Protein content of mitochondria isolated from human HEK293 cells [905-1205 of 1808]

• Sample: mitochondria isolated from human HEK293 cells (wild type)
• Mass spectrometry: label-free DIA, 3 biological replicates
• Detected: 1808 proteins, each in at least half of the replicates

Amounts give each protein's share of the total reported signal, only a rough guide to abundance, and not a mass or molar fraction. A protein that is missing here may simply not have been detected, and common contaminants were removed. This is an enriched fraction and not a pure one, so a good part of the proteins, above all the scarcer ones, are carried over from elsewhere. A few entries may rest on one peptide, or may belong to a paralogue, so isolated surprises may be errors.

ATP6V1E1 [P36543]: 120 ppm; SDHAF1 [A6NFY7]: 120 ppm; SUGT1 [Q9Y2Z0]: 120 ppm; SRSF5 [Q13243]: 120 ppm; GOSR1 [O95249]: 120 ppm; ANKLE2 [Q86XL3]: 120 ppm; LACTB [P83111]: 120 ppm; CD99L2 [Q8TCZ2]: 120 ppm; MRPL42 [Q9Y6G3]: 120 ppm; NUP62 [P37198]: 120 ppm; MRM2 [Q9UI43]: 120 ppm.
MRPL4 [Q9BYD3]: 120 ppm; ISCU [Q9H1K1]: 120 ppm; RAD50 [Q92878]: 120 ppm; ISCA2 [Q86U28]: 120 ppm; DPYSL3 [Q14195]: 120 ppm; NAP1L1 [B7Z9C2]: 120 ppm; B2M [P61769]: 120 ppm; SFPQ [P23246]: 120 ppm; RPS24 [P62847]: 120 ppm; RANBP1 [P43487]: 120 ppm; ATP6V1G1 [O75348]: 120 ppm.
NUP93 [Q8N1F7]: 120 ppm; COPA [P53621]: 120 ppm; BNIP1 [Q12981]: 120 ppm; RNASET2 [O00584]: 120 ppm; SEPTIN8 [Q92599]: 120 ppm; LRRC47 [Q8N1G4]: 120 ppm; ACSS3 [Q9H6R3]: 120 ppm; CTTN [Q14247]: 110 ppm; CHCHD4 [Q8N4Q1]: 110 ppm; DAP3 [P51398]: 110 ppm; PENK [P01210]: 110 ppm.
CCDC47 [Q96A33]: 110 ppm; NUMA1 [Q14980]: 110 ppm; CTNNA1 [P35221]: 110 ppm; CBR1 [P16152]: 110 ppm; NIPSNAP3A [Q9UFN0]: 110 ppm; MTPAP [Q9NVV4]: 110 ppm; DNAJB11 [Q9UBS4]: 110 ppm; ADAMTS1 [Q9UHI8]: 110 ppm; IGSF8 [Q969P0]: 110 ppm; ABI1 [Q8IZP0]: 110 ppm; IGF2BP3 [O00425]: 110 ppm.
HDDC2 [Q7Z4H3]: 110 ppm; ECSIT [Q9BQ95]: 110 ppm; CEP41 [Q9BYV8]: 110 ppm; RPS21 [P63220]: 110 ppm; SPTBN2 [O15020]: 110 ppm; CCDC50 [Q8IVM0]: 110 ppm; GSTO1 [P78417]: 110 ppm; ETHE1 [O95571]: 110 ppm; TDRKH [Q9Y2W6]: 110 ppm; DIABLO [Q9NR28]: 110 ppm; CAT [P04040]: 110 ppm.
HDLBP [Q00341]: 110 ppm; HSPB1 [P04792]: 110 ppm; BAX [Q07812]: 110 ppm; GLDC [P23378]: 110 ppm; RAB5B [P61020]: 110 ppm; NUCB1 [Q02818]: 110 ppm; CROCC [Q5TZA2]: 110 ppm; PARL [Q9H300]: 110 ppm; CCDC127 [Q96BQ5]: 110 ppm; POLR2E [P19388]: 110 ppm; POM121C [C9JFL1]: 110 ppm.
RPSA [P08865]: 110 ppm; RABL3 [Q5HYI8]: 110 ppm; UBE2M [P61081]: 110 ppm; RAC3 [P60763]: 110 ppm; ABCB7 [O75027]: 110 ppm; LDHB [P07195]: 110 ppm; ADD2 [P35612]: 110 ppm; FDX2 [Q6P4F2]: 110 ppm; MLEC [Q14165]: 110 ppm; AHCY [P23526]: 110 ppm; TMCO1 [Q9UM00]: 110 ppm.
DDX39A/DDX39B [O00148]: 110 ppm; SMC1A [Q14683]: 110 ppm; ARPC4 [P59998]: 110 ppm; PVR [P15151]: 110 ppm; NCAM1 [P13591]: 110 ppm; ERMP1 [Q7Z2K6]: 110 ppm; RCC1L [Q96I51]: 110 ppm; MPP2 [Q14168]: 110 ppm; ATP6V1F [Q16864]: 110 ppm; PLXNB2 [O15031]: 100 ppm; TJP1 [Q07157]: 100 ppm.
PGRMC2 [O15173]: 100 ppm; SMIM13 [P0DJ93]: 100 ppm; PCNT [O95613]: 100 ppm; CD320 [Q9NPF0]: 100 ppm; GFER [P55789]: 100 ppm; CLYBL [Q8N0X4]: 100 ppm; CSNK1E [P49674]: 100 ppm; B3GAT3 [O94766]: 100 ppm; EPB41 [P11171]: 100 ppm; PREB [Q9HCU5]: 100 ppm; KYAT3 [Q6YP21]: 100 ppm.
MIPEP [Q99797]: 100 ppm; SNTB1 [Q13884]: 100 ppm; SDF4 [Q9BRK5]: 100 ppm; BANF1 [O75531]: 100 ppm; MRPS12 [O15235]: 100 ppm; GLG1 [Q92896]: 100 ppm; HDHD3 [Q9BSH5]: 100 ppm; FXR2 [P51116]: 100 ppm; SRPRB [Q9Y5M8]: 100 ppm; SCAMP3 [O14828]: 100 ppm; BAG2 [O95816]: 100 ppm.
PET100 [P0DJ07]: 100 ppm; CAD [P27708]: 100 ppm; GOLM2 [Q6P4E1]: 99 ppm; GSTZ1 [O43708]: 99 ppm; NDUFAF4 [Q9P032]: 99 ppm; AAAS [Q9NRG9]: 99 ppm; ATP5MJ [P56378]: 99 ppm; EIF4B [P23588]: 98 ppm; NHERF1 [O14745]: 98 ppm; HSP90AA1 [P07900]: 98 ppm; ARSB [P15848]: 97 ppm.
RPS4X [P62701]: 97 ppm; GARS1 [P41250]: 97 ppm; CFAP74 [Q9C0B2]: 96 ppm; NLN [Q9BYT8]: 96 ppm; IQGAP1 [P46940]: 96 ppm; ABCB8 [Q9NUT2]: 96 ppm; GLA [P06280]: 96 ppm; TBL2 [Q9Y4P3]: 96 ppm; UBXN4 [Q92575]: 95 ppm; EXOC4 [Q96A65]: 95 ppm; TIMM23/TIMM23B [O14925]: 95 ppm.
QDPR [P09417]: 95 ppm; MICU1 [Q9BPX6]: 94 ppm; ISCA1 [Q9BUE6]: 94 ppm; CHD4 [A0A0C4DGG9]: 94 ppm; PLOD3 [O60568]: 94 ppm; TMEM126A [Q9H061]: 94 ppm; NASP [P49321]: 94 ppm; PTRH2 [Q9Y3E5]: 94 ppm; ELAC2 [Q9BQ52]: 94 ppm; G3BP1 [Q13283]: 94 ppm; MAN1A1 [P33908]: 93 ppm.
MSRB2 [Q9Y3D2]: 93 ppm; RAB5C [P51148]: 93 ppm; NUDC [Q9Y266]: 93 ppm; RPS3 [P23396]: 93 ppm; CALR [P27797]: 93 ppm; NAA10 [P41227]: 93 ppm; SERBP1 [Q8NC51]: 93 ppm; COX8A [P10176]: 93 ppm; SEPTIN3 [Q9UH03]: 92 ppm; PLBD2 [Q8NHP8]: 92 ppm; CAVIN1 [Q6NZI2]: 92 ppm.
HPSE [Q9Y251]: 92 ppm; EIF4H [Q15056]: 92 ppm; SYNJ2BP [P57105]: 92 ppm; SQOR [Q9Y6N5]: 92 ppm; SNRNP70 [P08621]: 92 ppm; HLA-C [P10321]: 91 ppm; CDKN2A [P42771]: 91 ppm; MYO6 [Q9UM54]: 91 ppm; FDFT1 [P37268]: 91 ppm; FLOT2 [Q14254]: 91 ppm; GCN1 [Q92616]: 90 ppm.
NDUFAF1 [Q9Y375]: 90 ppm; BTF3L4 [Q96K17]: 90 ppm; TFB1M [Q8WVM0]: 90 ppm; GLS [B8ZZA8]: 90 ppm; RTN4IP1 [Q8WWV3]: 90 ppm; LNPK [Q9C0E8]: 90 ppm; PRKCA [P17252]: 89 ppm; AHNAK [Q09666]: 89 ppm; SLC7A5 [Q01650]: 89 ppm; CADM1 [Q9BY67]: 89 ppm; IBA57 [Q5T440]: 89 ppm.
SCPEP1 [Q9HB40]: 89 ppm; COQ6 [Q9Y2Z9]: 89 ppm; NUP98 [P52948]: 89 ppm; MARVELD3 [Q96A59]: 89 ppm; RAB6A [P20340]: 88 ppm; CLTB [P09497]: 87 ppm; MPZL1 [O95297]: 87 ppm; EMC1 [Q8N766]: 86 ppm; PCM1 [Q15154]: 86 ppm; RPUSD3 [Q6P087]: 86 ppm; RPS6KA3 [P51812]: 86 ppm.
PRMT5 [O14744]: 86 ppm; GTPBP6 [O43824]: 86 ppm; ACLY [P53396]: 86 ppm; KPNA3 [O00505]: 86 ppm; SMC2 [O95347]: 85 ppm; ACADS [P16219]: 85 ppm; LAMP1 [P11279]: 85 ppm; NHSL3 [Q9P206]: 85 ppm; RAC1 [P63000]: 85 ppm; MATR3 [P43243]: 85 ppm; SNRPD1 [P62314]: 85 ppm.
LMNA [P02545]: 84 ppm; D2HGDH [Q8N465]: 84 ppm; BPHL [Q86WA6]: 84 ppm; NENF [Q9UMX5]: 84 ppm; YWHAZ [P63104]: 84 ppm; EIF4EBP1 [Q13541]: 84 ppm; STT3B [Q8TCJ2]: 84 ppm; FKRP [Q9H9S5]: 84 ppm; VAMP3 [Q15836]: 83 ppm; COASY [Q13057]: 83 ppm; ARPC5L [Q9BPX5]: 83 ppm.
NCBP2AS2 [Q69YL0]: 83 ppm; RPS10 [P46783]: 83 ppm; OPA3 [Q9H6K4]: 83 ppm; POLB [P06746]: 82 ppm; SNRPD2 [P62316]: 82 ppm; PHACTR4 [Q8IZ21]: 82 ppm; RAB1A [P62820]: 82 ppm; PPOX [P50336]: 82 ppm; APMAP [Q9HDC9]: 82 ppm; LUC7L2 [Q9Y383]: 82 ppm; TMEM177 [Q53S58]: 82 ppm.
VTA1 [Q9NP79]: 82 ppm; GSTK1 [Q9Y2Q3]: 81 ppm; CPD [O75976]: 81 ppm; THEM4 [Q5T1C6]: 80 ppm; PSMC4 [P43686]: 80 ppm; PTGES3 [Q15185]: 80 ppm; APOOL [Q6UXV4]: 80 ppm; DPM1 [O60762]: 80 ppm; CHMP6 [Q96FZ7]: 79 ppm; LSM12 [Q3MHD2]: 79 ppm; PLEKHA7 [Q6IQ23]: 79 ppm.
GFM2 [Q969S9]: 79 ppm; SLC12A2 [P55011]: 79 ppm; RPL23A [P62750]: 79 ppm; CC2D1A [Q6P1N0]: 79 ppm; SLC30A9 [Q6PML9]: 78 ppm; YWHAB [P31946]: 78 ppm; PTK7 [Q13308]: 78 ppm; NFU1 [Q9UMS0]: 78 ppm; NUP107 [P57740]: 78 ppm; CNPY3 [Q9BT09]: 78 ppm; NEU1 [Q99519]: 78 ppm.
C8orf82 [Q6P1X6]: 78 ppm; PTCD3 [Q96EY7]: 78 ppm; MRPL37 [Q9BZE1]: 78 ppm; DOCK7 [Q96N67]: 78 ppm; RPS15A [P62244]: 78 ppm; C1QBP [Q07021]: 77 ppm; NSUN2 [Q08J23]: 77 ppm; DMAC2 [Q9NW81]: 77 ppm; ACTN1 [P12814]: 77 ppm; STX4 [Q12846]: 77 ppm; WARS2 [Q9UGM6]: 77 ppm.
GDI1 [P31150]: 76 ppm; ACAA1 [P09110]: 76 ppm; HIGD2A [Q9BW72]: 76 ppm; RETREG3 [Q86VR2]: 76 ppm; PCNA [P12004]: 76 ppm; SGSH [P51688]: 76 ppm; YARS1 [P54577]: 76 ppm; RPLP2 [P05387]: 76 ppm; HNRNPA3 [P51991]: 76 ppm; EPRS1 [P07814]: 75 ppm; DHODH [Q02127]: 75 ppm.
NID1 [P14543]: 75 ppm; MTIF3 [Q9H2K0]: 75 ppm; EARS2 [Q5JPH6]: 75 ppm; MTX2 [O75431]: 75 ppm; ERLEC1 [Q96DZ1]: 75 ppm; EFHD1 [Q9BUP0]: 75 ppm; GLIPR2 [Q9H4G4]: 75 ppm; PISD [Q9UG56]: 74 ppm; RPL38 [P63173]: 74 ppm; RBMX [P38159]: 74 ppm; ARRDC4 [Q8NCT1]: 74 ppm.
APOE [P02649]: 74 ppm; LGMN [Q99538]: 74 ppm; ILVBL [A1L0T0]: 74 ppm; NUP35 [Q8NFH5]: 74 ppm; COL14A1 [Q05707]: 74 ppm; PDPR [Q8NCN5]: 74 ppm; P3H1 [Q32P28]: 74 ppm; NUMB [P49757]: 74 ppm; SLC4A7 [H7C3C4]: 73 ppm; SEC23A [Q15436]: 73 ppm; LSS [P48449]: 73 ppm.
SEC24B [O95487]: 73 ppm; ATP6V1D [Q9Y5K8]: 73 ppm; RBM14 [Q96PK6]: 73 ppm; STXBP1 [P61764]: 72 ppm; RPIA [P49247]: 72 ppm; PEBP1 [P30086]: 72 ppm; ASPH [Q12797]: 72 ppm; CHTOP [Q9Y3Y2]: 72 ppm; GDAP1 [Q8TB36]: 72 ppm; DSTN [P60981]: 72 ppm; MICOS13 [Q5XKP0]: 72 ppm.
COX20 [Q5RI15]: 72 ppm; PCBP1 [Q15365]: 72 ppm; ATXN2L [Q8WWM7]: 71 ppm; HINT3 [Q9NQE9]: 71 ppm.